**Candida albicans CEF3 Elongation factor 3**

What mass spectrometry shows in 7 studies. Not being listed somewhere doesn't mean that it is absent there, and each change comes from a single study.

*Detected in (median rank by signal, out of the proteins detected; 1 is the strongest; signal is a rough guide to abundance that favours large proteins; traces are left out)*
cultured cells [#21 of 3400 (4 studies, 9 to 32)]
bone marrow-derived macrophages (Mus musculus with Candida albicans) [#80 of 9300 (1 study)]

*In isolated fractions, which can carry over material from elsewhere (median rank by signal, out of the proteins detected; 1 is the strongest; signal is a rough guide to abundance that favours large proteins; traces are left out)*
cultured cells, mitochondria [#39 of 2000 (1 study)]
biofilm, extracellular vesicles [#61 of 400 (1 study)]